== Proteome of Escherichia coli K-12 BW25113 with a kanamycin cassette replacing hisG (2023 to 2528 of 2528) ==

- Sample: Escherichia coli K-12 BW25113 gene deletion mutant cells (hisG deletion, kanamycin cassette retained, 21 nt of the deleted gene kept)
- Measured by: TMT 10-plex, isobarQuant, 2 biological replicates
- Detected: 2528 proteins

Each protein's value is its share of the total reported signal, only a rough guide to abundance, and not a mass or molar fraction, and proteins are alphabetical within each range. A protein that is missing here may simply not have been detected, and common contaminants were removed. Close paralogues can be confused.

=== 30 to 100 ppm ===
- abpA, Anti-bacteriophage protein A
- acrR, HTH-type transcriptional regulator AcrR
- araC, Arabinose operon regulatory protein
- bolA, DNA-binding transcriptional regulator BolA
- ebgC, Evolved beta-galactosidase subunit beta
- epmC, Elongation factor P lysine hydroxylase
- flhA, Flagellar biosynthesis protein FlhA
- ggt, Glutathione hydrolase proenzyme
- iap, Alkaline phosphatase isozyme conversion protein
- ilvH, Acetolactate synthase isozyme 3 small subunit
- leuB, 3-isopropylmalate dehydrogenase
- lgoR, Probable HTH-type transcriptional regulator LgoR
- lit, Cell death peptidase
- malI, Maltose regulon regulatory protein MalI
- malZ, Maltodextrin glucosidase
- mazG, Nucleoside triphosphate pyrophosphohydrolase
- mepH, Murein DD-endopeptidase MepH
- mepS, Murein DD-endopeptidase MepS/Murein LD-carboxypeptidase
- mobA, Molybdenum cofactor guanylyltransferase
- nrfC, Protein NrfC
- pstA, Phosphate transport system permease protein PstA
- ptrB, Protease 2
- recN, DNA repair protein RecN
- sapC, Putrescine export system permease protein SapC
- thiE, Thiamine-phosphate synthase
- ubiJ, Ubiquinone biosynthesis accessory factor UbiJ
- yagH, Putative beta-xylosidase
- ybaE, Uncharacterized protein YbaE
- ybaQ, Uncharacterized HTH-type transcriptional regulator YbaQ
- ybjT, Putative NAD(P)-binding protein YbjT
- ycjW, Uncharacterized HTH-type transcriptional regulator YcjW
- ydjL, Uncharacterized zinc-type alcohol dehydrogenase-like protein YdjL
- yfbV, UPF0208 membrane protein YfbV
- yfcF, Glutathione S-transferase YfcF
- yfhH, Uncharacterized HTH-type transcriptional regulator YfhH
- ygaC, Uncharacterized protein YgaC
- ygeY, Uncharacterized protein YgeY
- ygfX, Inner membrane protein YgfX
- yggT, Uncharacterized protein YggT
- yhhM, Uncharacterized protein YhhM
- yigZ, IMPACT family member YigZ
- yjjV, Uncharacterized metal-dependent hydrolase YjjV
- yneG, Uncharacterized protein YneG
- ynfC, UPF0257 lipoprotein YnfC
- ypdA, Sensor histidine kinase YpdA
- yraR, Putative NAD(P)-binding protein YraR
- ytfK, Uncharacterized protein YtfK
- ytjB, Probable inner membrane protein Smp

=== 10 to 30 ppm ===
- aaeA, p-hydroxybenzoic acid efflux pump subunit AaeA
- aaeR, HTH-type transcriptional activator AaeR
- aat, Leucyl/phenylalanyl-tRNA--protein transferase
- acpT, 4'-phosphopantetheinyl transferase AcpT
- acrD, Probable aminoglycoside efflux pump
- adhP, Alcohol dehydrogenase, propanol-preferring
- adiA, Biodegradative arginine decarboxylase
- adiY, HTH-type transcriptional regulator AdiY
- agaV, N-acetylgalactosamine-specific phosphotransferase enzyme IIB component 2
- aidB, Putative acyl-CoA dehydrogenase AidB
- aldB, Aldehyde dehydrogenase B
- amiD, N-acetylmuramoyl-L-alanine amidase AmiD
- ampG, Anhydromuropeptide permease
- appA, Phytase AppA
- appY, HTH-type transcriptional regulator AppY
- araG, Arabinose import ATP-binding protein AraG
- arfB, Peptidyl-tRNA hydrolase ArfB
- argC, N-acetyl-gamma-glutamyl-phosphate reductase
- arsC, Arsenate reductase
- artM, Arginine ABC transporter permease protein ArtM
- baeS, Signal transduction histidine-protein kinase BaeS
- basS, Sensor protein BasS
- bcsZ, Endoglucanase
- betA, Oxygen-dependent choline dehydrogenase
- bioA, Adenosylmethionine-8-amino-7-oxononanoate aminotransferase
- bioB, Biotin synthase
- bioD1, ATP-dependent dethiobiotin synthetase BioD 1
- bioD2, ATP-dependent dethiobiotin synthetase BioD 2
- brnQ, Branched-chain amino acid permease BrnQ
- bsmA, Lipoprotein BsmA
- btuF, Vitamin B12-binding protein
- caiD, Carnitinyl-CoA dehydratase
- caiF, Transcriptional activatory protein CaiF
- ccmA, Cytochrome c biogenesis ATP-binding export protein CcmA
- chaA, Sodium-potassium/proton antiporter ChaA
- chbF, 6-phospho-beta-glucosidase
- cheB, Protein-glutamate methylesterase/protein-glutamine glutaminase
- cheW, Chemotaxis protein CheW
- cheY, Chemotaxis protein CheY
- cho, Excinuclease cho
- clcA, H(+)/Cl(-) exchange transporter ClcA
- cpxP, Periplasmic protein CpxP
- creB, Transcriptional regulatory protein CreB
- cusS, Sensor histidine kinase CusS
- cynR, HTH-type transcriptional regulator CynR
- dcuC, Anaerobic C4-dicarboxylate transporter DcuC
- dcuS, Sensor histidine kinase DcuS
- decR, DNA-binding transcriptional activator DecR
- dgcE, Probable diguanylate cyclase DgcE
- dgcM, Diguanylate cyclase DgcM
- dicA, HTH-type transcriptional regulator DicA
- dinD, DNA damage-inducible protein D
- dinG, ATP-dependent DNA helicase DinG
- dinI, DNA damage-inducible protein I
- dlgD, 2,3-diketo-L-gulonate reductase
- dmlR, HTH-type transcriptional regulator DmlR
- dtpB, Dipeptide and tripeptide permease B
- elyC, Envelope biogenesis factor ElyC
- eutK, Bacterial microcompartment shell protein EutK
- eutL, Bacterial microcompartment shell protein EutL
- evgS, Sensor protein EvgS
- exuT, Hexuronate transporter
- fabR, HTH-type transcriptional repressor FabR
- fepC, Ferric enterobactin transport ATP-binding protein FepC
- fetA, Probable iron export ATP-binding protein FetA
- fhuE, Hydroxamate siderophore receptor FhuE
- fic, Probable protein adenylyltransferase Fic
- fimH, Type 1 fimbrin D-mannose specific adhesin
- flgG, Flagellar basal-body rod protein FlgG
- flgH, Flagellar L-ring protein
- flgI, Flagellar P-ring protein
- fliD, Flagellar hook-associated protein 2
- fliP, Flagellar biosynthetic protein FliP
- fliZ, Regulator of sigma S factor FliZ
- fsaB, Fructose-6-phosphate aldolase 2
- ftsB, Cell division protein FtsB
- fumD, Fumarase D
- fxsA, UPF0716 protein FxsA
- gadC, Glutamate/gamma-aminobutyrate antiporter
- glgS, Surface composition regulator
- glgX, Glycogen debranching enzyme
- glnP, Glutamine transport system permease protein GlnP
- glrK, Sensor histidine kinase GlrK
- glsA1, Glutaminase 1
- glxK, Glycerate 3-kinase
- gsiD, Glutathione transport system permease protein GsiD
- gutM, Glucitol operon activator protein
- hdeD, Protein HdeD
- hemD, Uroporphyrinogen-III synthase
- hisG, ATP phosphoribosyltransferase
- hisP, Histidine/lysine/arginine/ornithine transport ATP-binding protein HisP
- hiuH, 5-hydroxyisourate hydrolase
- hprS, Sensor histidine kinase HprS
- hyaB, Hydrogenase-1 large chain
- hybB, Probable Ni/Fe-hydrogenase 2 b-type cytochrome subunit
- hybF, Hydrogenase maturation factor HybF
- hycI, Hydrogenase 3 maturation protease
- hypF, Carbamoyltransferase HypF
- ilvY, HTH-type transcriptional regulator IlvY
- intZ, Prophage integrase IntZ
- kdpB, Potassium-transporting ATPase ATP-binding subunit
- kdpE, KDP operon transcriptional regulatory protein KdpE
- kefF, Glutathione-regulated potassium-efflux system ancillary protein KefF
- ldcC, Constitutive lysine decarboxylase
- leuD, 3-isopropylmalate dehydratase small subunit
- livK, Leucine-specific-binding protein
- lysA, Diaminopimelate decarboxylase
- lysR, Transcriptional activator protein LysR
- malG, Maltose/maltodextrin transport system permease protein MalG
- mdlB, Multidrug resistance-like ATP-binding protein MdlB
- mdtB, Multidrug resistance protein MdtB
- mdtC, Multidrug resistance protein MdtC
- mdtF, Multidrug resistance protein MdtF
- menH, 2-succinyl-6-hydroxy-2,4-cyclohexadiene-1-carboxylate synthase
- menI, 1,4-dihydroxy-2-naphthoyl-CoA hydrolase
- metAS, Homoserine O-succinyltransferase
- metI, D-methionine transport system permease protein MetI
- metR, HTH-type transcriptional regulator MetR
- mglC, Galactose/methyl galactoside import permease protein MglC
- mhpE, 4-hydroxy-2-oxovalerate aldolase
- mlaE, Intermembrane phospholipid transport system permease protein MlaE
- mnaT, L-amino acid N-acyltransferase MnaT
- msrP, Protein-methionine-sulfoxide reductase catalytic subunit MsrP
- murJ, Lipid II flippase MurJ
- mutH, DNA mismatch repair protein MutH
- nadA, Quinolinate synthase
- nadD, Nicotinate-nucleotide adenylyltransferase
- nanS, Probable 9-O-acetyl-N-acetylneuraminic acid deacetylase
- napH, Ferredoxin-type protein NapH
- narZ, Respiratory nitrate reductase 2 alpha chain
- nei, Endonuclease 8
- nikR, Nickel-responsive regulator
- nrdE, Ribonucleoside-diphosphate reductase 2 subunit alpha
- nrdF, Ribonucleoside-diphosphate reductase 2 subunit beta
- nrdG, Anaerobic ribonucleoside-triphosphate reductase-activating protein
- nudL, Uncharacterized Nudix hydrolase NudL
- otnI, 2-oxo-tetronate isomerase
- paaJ, 3-oxoadipyl-CoA/3-oxo-5,6-dehydrosuberyl-CoA thiolase
- paaK, Phenylacetate-coenzyme A ligase
- pdeA, Probable cyclic di-GMP phosphodiesterase PdeA
- pdeI, Probable cyclic di-GMP phosphodiesterase PdeI
- pdeN, Probable cyclic di-GMP phosphodiesterase PdeN
- perM, Putative permease PerM
- pliG, Inhibitor of g-type lysozyme
- polB, DNA polymerase II
- pptA, Tautomerase PptA
- psiF, Phosphate starvation-inducible protein PsiF
- ptsA, Multiphosphoryl transfer protein 2
- punR, HTH-type transcriptional regulator PunR
- putP, Sodium/proline symporter
- puuR, HTH-type transcriptional regulator PuuR
- pxpA, 5-oxoprolinase subunit A
- qseC, Sensor protein QseC
- rbsR, Ribose operon repressor
- rclA, Probable pyridine nucleotide-disulfide oxidoreductase RclA
- recT, Protein RecT
- recX, Regulatory protein RecX
- relE, mRNA interferase toxin RelE
- rfaH, Transcription antitermination protein RfaH
- rhmD, L-rhamnonate dehydratase
- rluA, Dual-specificity RNA pseudouridine synthase RluA
- rmf, Ribosome modulation factor
- rnm, 5'-3' exoribonuclease Rnm
- rpoH, RNA polymerase sigma factor RpoH
- rseA, Anti-sigma-E factor RseA
- rssB, Regulator of RpoS
- rsxB, Ion-translocating oxidoreductase complex subunit B
- rutR, HTH-type transcriptional regulator RutR
- sanA, Protein SanA
- satP, Succinate-acetate/proton symporter SatP
- sbmA, Peptide antibiotic transporter SbmA
- sbmC, DNA gyrase inhibitor
- sdhC, Succinate dehydrogenase cytochrome b556 subunit
- slyX, Protein SlyX
- soxR, Redox-sensitive transcriptional activator SoxR
- sufS, Cysteine desulfurase
- sutR, HTH-type transcriptional regulator SutR
- tapT, tRNA-uridine aminocarboxypropyltransferase
- thiD, Hydroxymethylpyrimidine/phosphomethylpyrimidine kinase
- tmcA, tRNA(Met) cytidine acetyltransferase TmcA
- torZ, Trimethylamine-N-oxide reductase 2
- trg, Methyl-accepting chemotaxis protein III
- ttdR, HTH-type transcriptional activator TtdR
- tusC, Protein TusC
- ubiA, 4-hydroxybenzoate octaprenyltransferase
- ubiU, Ubiquinone biosynthesis protein UbiU
- ulaB, Ascorbate-specific PTS system EIIB component
- ulaG, Probable L-ascorbate-6-phosphate lactonase UlaG
- uppP, Undecaprenyl-diphosphatase
- viaA, Regulatory protein ViaA
- waaL, O-antigen ligase
- xdhA, Putative xanthine dehydrogenase molybdenum-binding subunit XdhA
- xdhC, Putative xanthine dehydrogenase iron-sulfur-binding subunit XdhC
- xylB, Xylulose kinase
- xynR, HTH-type transcriptional regulator XynR
- yacG, DNA gyrase inhibitor YacG
- yaeP, UPF0253 protein YaeP
- yafD, UPF0294 protein YafD
- yafN, Antitoxin YafN
- yahO, Uncharacterized protein YahO
- yajI, Uncharacterized lipoprotein YajI
- ybaM, Uncharacterized protein YbaM
- ybbA, Uncharacterized ABC transporter ATP-binding protein YbbA
- ybbJ, Inner membrane protein YbbJ
- ybbP, Uncharacterized ABC transporter permease YbbP
- ybdD, Uncharacterized protein YbdD
- ybeY, Endoribonuclease YbeY
- ybhF, Probable multidrug ABC transporter ATP-binding protein YbhF
- ybiW, Probable dehydratase YbiW
- ycaK, Uncharacterized NAD(P)H oxidoreductase YcaK
- ycaL, Metalloprotease YcaL
- ycaM, Inner membrane transporter YcaM
- yccS, Inner membrane protein YccS
- ycfS, Probable L,D-transpeptidase YcfS
- ycgM, Oxaloacetate tautomerase YcgM
- ycgR, Flagellar brake protein YcgR
- ychA, UPF0162 protein YchA
- yciB, Inner membrane-spanning protein YciB
- yciC, UPF0259 membrane protein YciC
- yciY, Uncharacterized protein YciY
- ydcJ, 2-oxoadipate dioxygenase/decarboxylase
- ydcR, Uncharacterized HTH-type transcriptional regulator YdcR
- ydiE, Uncharacterized protein YdiE
- ydjH, Uncharacterized sugar kinase YdjH
- yebE, Inner membrane protein YebE
- yecJ, Uncharacterized protein YecJ
- yedF, Putative sulfur carrier protein YedF
- yedJ, Uncharacterized protein YedJ
- yedS, Putative outer membrane protein YedS
- yeeA, Inner membrane protein YeeA
- yefM, Antitoxin YefM
- yegT, Putative nucleoside transporter YegT
- yejB, Inner membrane ABC transporter permease protein YejB
- yejG, Uncharacterized protein YejG
- yejL, UPF0352 protein YejL
- yfbS, Uncharacterized transporter YfbS
- yfeR, Uncharacterized HTH-type transcriptional regulator YfeR
- yffR, Uncharacterized protein YffR
- yfgG, Protein YfgG
- yfiE, Uncharacterized HTH-type transcriptional regulator YfiE
- ygaP, Thiosulfate sulfurtransferase YgaP
- ygcE, Uncharacterized sugar kinase YgcE
- ygeW, Putative carbamoyltransferase YgeW
- ygfF, Uncharacterized oxidoreductase YgfF
- ygfK, Putative oxidoreductase YgfK
- yghA, Uncharacterized oxidoreductase YghA
- yhaV, Ribonuclease toxin YhaV
- yhbP, UPF0306 protein YhbP
- yheT, Putative esterase YheT
- yhfK, Uncharacterized protein YhfK
- yhjC, Uncharacterized HTH-type transcriptional regulator YhjC
- yhjD, Inner membrane protein YhjD
- yhjG, AsmA family protein YhjG
- yiaJ, DNA-binding transcriptional repressor YiaJ
- yibA, Protein YibA
- yibT, Uncharacterized protein YibT
- yicI, Alpha-xylosidase
- yidF, Uncharacterized protein YidF
- yidQ, Uncharacterized protein YidQ
- yieE, Uncharacterized protein YieE
- yiiR, Uncharacterized protein YiiR
- yjbD, Uncharacterized protein YjbD
- yjdI, Uncharacterized protein YjdI
- yjeM, Inner membrane transporter YjeM
- yjfN, Uncharacterized protein YjfN
- yjgH, RutC family protein YjgH
- yjhH, Probable 2-dehydro-3-deoxy-D-pentonate aldolase YjhH
- yjhP, Uncharacterized protein YjhP
- yjiL, Uncharacterized protein YjiL
- yjiR, Uncharacterized HTH-type transcriptional regulator YjiR
- ymfI, Uncharacterized protein YmfI
- ymgD, Uncharacterized protein YmgD
- ymgG, UPF0757 protein YmgG
- ynaI, Low conductance mechanosensitive channel YnaI
- ynhG, Probable L,D-transpeptidase YnhG
- yoaC, Uncharacterized protein YoaC
- yobA, Protein YobA
- yodC, Uncharacterized protein YodC
- yoeB, Toxin YoeB
- ypfH, Esterase YpfH
- yphC, Uncharacterized zinc-type alcohol dehydrogenase-like protein YphC
- yqeG, Inner membrane transport protein YqeG
- yqiA, Esterase YqiA
- yqiB, Uncharacterized protein YqiB
- yqjK, Uncharacterized protein YqjK
- yraQ, UPF0718 protein YraQ
- ysaA, Putative electron transport protein YsaA
- zraS, Sensor histidine kinase ZraS

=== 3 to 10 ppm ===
- abpB, Anti-bacteriophage protein B
- aceK, Isocitrate dehydrogenase kinase/phosphatase
- acpH, Acyl carrier protein phosphodiesterase
- actP, Cation/acetate symporter ActP
- aer, Aerotaxis receptor
- agaS, Putative D-galactosamine-6-phosphate deaminase AgaS
- allA, Ureidoglycolate lyase
- alsA, D-allose import ATP-binding protein AlsA
- araH, L-arabinose transport system permease protein AraH
- argA, Amino-acid acetyltransferase
- argF, Ornithine carbamoyltransferase subunit F
- arnA, Bifunctional polymyxin resistance protein ArnA
- arnB, UDP-4-amino-4-deoxy-L-arabinose--oxoglutarate aminotransferase
- aroL, Shikimate kinase 2
- aroM, Protein AroM
- ascB, 6-phospho-beta-glucosidase AscB
- atoS, Signal transduction histidine-protein kinase AtoS
- bcsC, Cellulose synthase operon protein C
- cecR, HTH-type transcriptional dual regulator CecR
- cheZ, Protein phosphatase CheZ
- clsC, Cardiolipin synthase C
- cobC, Adenosylcobalamin/alpha-ribazole phosphatase
- cobU, Bifunctional adenosylcobalamin biosynthesis protein CobU
- creC, Sensor protein CreC
- crfC, Clamp-binding protein CrfC
- cueR, HTH-type transcriptional regulator CueR
- cvrA, K(+)/H(+) antiporter NhaP2
- cysC, Adenylyl-sulfate kinase
- cysD, Sulfate adenylyltransferase subunit 2
- dgoD, D-galactonate dehydratase
- emrD, Multidrug resistance protein D
- endA, Endonuclease-1
- entH, Proofreading thioesterase EntH
- fes, Iron(III) enterobactin esterase
- fhlA, Formate hydrogenlyase transcriptional activator FhlA
- fieF, Cation-efflux pump FieF
- flgB, Flagellar basal body rod protein FlgB
- flgN, Flagella synthesis protein FlgN
- flhD, Flagellar transcriptional regulator FlhD
- flhE, Flagellar protein FlhE
- fliN, Flagellar motor switch protein FliN
- fliS, Flagellar secretion chaperone FliS
- flk, Flagellar regulator flk
- gfcE, Putative polysaccharide export protein GfcE
- hdeA, Acid stress chaperone HdeA
- hscC, Chaperone protein HscC
- hyfR, DNA-binding transcriptional activator HyfR
- idnD, L-idonate 5-dehydrogenase (NAD(P)(+))
- ILVG, Acetolactate synthase isozyme 2 large subunit
- kbaZ, D-tagatose-1,6-bisphosphate aldolase subunit KbaZ
- kefB, Glutathione-regulated potassium-efflux system protein KefB
- kefG, Glutathione-regulated potassium-efflux system ancillary protein KefG
- manB, Phosphomannomutase
- manY, PTS system mannose-specific EIIC component
- marR, Multiple antibiotic resistance protein MarR
- mazF, Endoribonuclease toxin MazF
- mcrA, Type IV methyl-directed restriction enzyme EcoKMcrA
- mcrC, Type IV methyl-directed restriction enzyme EcoKMcrBC
- mdoC, Glucans biosynthesis protein C
- mhpD, 2-keto-4-pentenoate hydratase
- mltF, Membrane-bound lytic murein transglycosylase F
- motB, Motility protein B
- nhaA, Na(+)/H(+) antiporter NhaA
- nhoA, Arylamine N-acetyltransferase
- nikB, Nickel transport system permease protein NikB
- nrfB, Cytochrome c-type protein NrfB
- nudG, CTP pyrophosphohydrolase
- pbpC, Penicillin-binding protein 1C
- pdeB, Probable cyclic di-GMP phosphodiesterase PdeB
- pheP, Phenylalanine-specific permease
- phoR, Phosphate regulon sensor protein PhoR
- prpD, 2-methylcitrate dehydratase
- rof, Protein rof
- rtcB, RNA-splicing ligase RtcB
- sgcX, Putative aminopeptidase SgcX
- sstT, Serine/threonine transporter SstT
- sxy, Protein Sxy
- tap, Methyl-accepting chemotaxis protein IV
- thiC, Phosphomethylpyrimidine synthase
- treF, Cytoplasmic trehalase
- ugd, UDP-glucose 6-dehydrogenase
- ugpC, sn-glycerol-3-phosphate import ATP-binding protein UgpC
- vsr, DNA mismatch endonuclease Vsr
- yafT, Uncharacterized lipoprotein YafT
- ybaP, Uncharacterized protein YbaP
- ybdF, Uncharacterized protein YbdF
- ybdR, Uncharacterized zinc-type alcohol dehydrogenase-like protein YbdR
- ybgA, Uncharacterized protein YbgA
- ybjJ, Inner membrane protein YbjJ
- ycdZ, Inner membrane protein YcdZ
- ycgX, Uncharacterized protein YcgX
- ychH, Uncharacterized protein YchH
- yciE, Protein YciE
- ycjQ, D-guloside 3-dehydrogenase
- ycjR, 3-dehydro-D-guloside 4-epimerase
- ycjY, Uncharacterized protein YcjY
- yddA, Inner membrane ABC transporter ATP-binding protein YddA
- ydgD, Uncharacterized serine protease YdgD
- yecE, UPF0759 protein YecE
- yegS, Lipid kinase YegS
- yegV, Uncharacterized sugar kinase YegV
- yehX, Glycine betaine uptake system ATP-binding protein YehX
- yejE, Inner membrane ABC transporter permease protein YejE
- yfbM, Protein YfbM
- yfdQ, Uncharacterized protein YfdQ
- ygcP, Uncharacterized protein YgcP
- ygfA, 5-formyltetrahydrofolate cyclo-ligase
- yggC, Uncharacterized protein YggC
- yhfG, Uncharacterized protein YhfG
- yhgE, Uncharacterized protein YhgE
- yhhJ, Inner membrane transport permease YhhJ
- yiaO, 2,3-diketo-L-gulonate-binding periplasmic protein YiaO
- yihT, Sulfofructosephosphate aldolase
- yjaA, Uncharacterized protein YjaA
- yjaB, Peptidyl-lysine N-acetyltransferase YjaB
- yjcZ, Uncharacterized protein YjcZ
- ykgM, Large ribosomal subunit protein bL31B
- ynfL, Uncharacterized HTH-type transcriptional regulator YnfL
- ynjA, Uncharacterized protein YnjA
- yoaA, ATP-dependent DNA helicase YoaA
- yobD, UPF0266 membrane protein YobD
- zapC, Cell division protein ZapC
- zinT, Metal-binding protein ZinT

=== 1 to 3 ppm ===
- cbpM, Chaperone modulatory protein CbpM
- cheR, Chemotaxis protein methyltransferase
- dmlA, D-malate dehydrogenase [decarboxylating]
- elfC, Probable outer membrane usher protein ElfC
- flgA, Flagella basal body P-ring formation protein FlgA
- flgF, Flagellar basal-body rod protein FlgF
- flgL, Flagellar hook-associated protein 3
- fliH, Flagellar assembly protein FliH
- frlC, Fructoselysine 3-epimerase
- gmd, GDP-mannose 4,6-dehydratase
- holD, DNA polymerase III subunit psi
- hpf, Ribosome hibernation promoting factor
- lhr, Lhr helicase/uracil glycosylase
- motA, Motility protein A
- panF, Sodium/pantothenate symporter
- pdeH, Cyclic di-GMP phosphodiesterase PdeH
- pdeR, Cyclic di-GMP phosphodiesterase PdeR
- phrB, Deoxyribodipyrimidine photo-lyase
- scpB, Methylmalonyl-CoA decarboxylase
- tam, Trans-aconitate 2-methyltransferase
- thiG, Thiazole synthase
- tusB, Protein TusB
- ves, Protein Ves
- yadS, UPF0126 inner membrane protein YadS
- yccA, Modulator of FtsH protease YccA
- ycfJ, Uncharacterized protein YcfJ
- yciU, Putative double-stranded DNA mimic protein YciU
- ydeJ, Protein YdeJ
- ydfO, Uncharacterized protein YdfO
- ydiH, Uncharacterized protein YdiH
- yhbE, Uncharacterized inner membrane transporter YhbE
- yiaU, Uncharacterized HTH-type transcriptional regulator YiaU
- yihS, Sulfoquinovose isomerase
- ykfA, Uncharacterized protein YkfA
- ynfH, Anaerobic dimethyl sulfoxide reductase chain YnfH
- ynjD, Uncharacterized ABC transporter ATP-binding protein YnjD

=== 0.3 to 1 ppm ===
- bioF, 8-amino-7-oxononanoate synthase
- caiB, L-carnitine CoA-transferase
- citF, Citrate lyase alpha chain
- oxc, Oxalyl-CoA decarboxylase
- wzc, Tyrosine-protein kinase wzc
- ydiF, Acetate CoA-transferase YdiF
- ydjI, Uncharacterized protein YdjI
- yedP, Mannosyl-3-phosphoglycerate phosphatase
- yihG, 1-acylglycerol-3-phosphate O-acyltransferase YihG

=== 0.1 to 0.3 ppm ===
- flhC, Flagellar transcriptional regulator FlhC
- manC, Mannose-1-phosphate guanylyltransferase